Arg-Thr

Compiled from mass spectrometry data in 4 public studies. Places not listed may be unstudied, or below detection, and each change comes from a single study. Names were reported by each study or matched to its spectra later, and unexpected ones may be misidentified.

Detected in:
liver (Homo sapiens)	1 study
feces (Homo sapiens)	1 study
A549 cells (Homo sapiens)	1 study
A549 cells (Homo sapiens with Rickettsia parkeri)	1 study

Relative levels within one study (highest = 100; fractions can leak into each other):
Mus musculus: pons 100, midbrain 98, medulla 83, hypothalamus 40, down to hippocampus 1

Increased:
feces of infants and young children | age 2 months vs birth | 5.7× (n=40)
feces of infants and young children | age 6 months vs birth | 3.9× (n=40)